## Pseudomonas putida DNA gyrase subunit B (gyrB)

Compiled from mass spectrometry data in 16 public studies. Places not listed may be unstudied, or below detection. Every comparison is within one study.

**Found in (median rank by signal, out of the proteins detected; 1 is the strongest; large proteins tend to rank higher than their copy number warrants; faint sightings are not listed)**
* cultured cells: no. 270 of 2000 (15 studies, middle half 210 to 370)

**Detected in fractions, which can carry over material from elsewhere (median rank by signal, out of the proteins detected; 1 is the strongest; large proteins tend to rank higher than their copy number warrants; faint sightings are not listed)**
* cultured cells, membranes: no. 190 of 2400 (1 study)

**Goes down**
* engineered Pseudomonas putida KT2440 strain 2162 cells | gacA deletion vs parent strain | 1.6× (n=4)
* Pseudomonas putida KT2440 isoprenol-producing CRISPRi strains | CRISPRi of PP_0813, PP_0815, PP_1317 vs control strain | 1.6× (n=3)
* Pseudomonas putida KT2440 CRISPRi strains engineered for isoprenol production | CRISPRi PP_0812+PP_0813 vs control strain | 1.7× (n=3)
* Pseudomonas putida KT2440 CRISPRi strains engineered for isoprenol production | CRISPRi PP_0812+PP_0815+PP_4189 vs control strain | 1.6× (n=3)

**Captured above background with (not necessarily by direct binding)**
* Pseudomonas putida KT2440 cells labeled in situ and enriched on streptavidin | PQQ2 probe vs native PQQ | 2.1× (n=4)